== Lactoylglutathione lyase (LOC542115) in Zea mays ==

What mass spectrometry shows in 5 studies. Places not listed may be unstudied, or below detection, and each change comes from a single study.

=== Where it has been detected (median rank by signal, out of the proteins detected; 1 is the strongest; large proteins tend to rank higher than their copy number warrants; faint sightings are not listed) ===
• root	#180 of 1000 (3 studies, 130 to 360)
• leaf	#240 of 1400 (2 studies, 99 to 380)
• embryo	#450 of 1400 (1 study)
• callus	#600 of 1400 (1 study)

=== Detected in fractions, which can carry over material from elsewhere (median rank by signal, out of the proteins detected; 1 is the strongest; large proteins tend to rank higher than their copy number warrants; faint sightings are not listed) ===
• root, soluble fraction	#110 of 1100 (1 study)

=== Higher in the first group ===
• callus induced from immature embryo (one month) vs immature embryo — callus induced in culture from immature zygotic embryos of maize Tuxpeño VS-535 vs immature zygotic embryos of maize Tuxpeño VS-535 — 1.8-fold (n=3)
• mature embryo vs immature embryo — mature zygotic embryos of maize Tuxpeño VS-535 vs immature zygotic embryos of maize Tuxpeño VS-535 — 2.7-fold (n=3)
• PEG osmotic stress vs control in tolerant line — leaves of popcorn maize seedlings of the osmotic-tolerant inbred line 1824-2 — 1.8-fold (n=3)

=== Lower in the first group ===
• callus induced from mature embryo (one month) vs mature embryo — callus induced in culture from mature zygotic embryos of maize Tuxpeño VS-535 vs mature zygotic embryos of maize Tuxpeño VS-535 — 2-fold (n=3)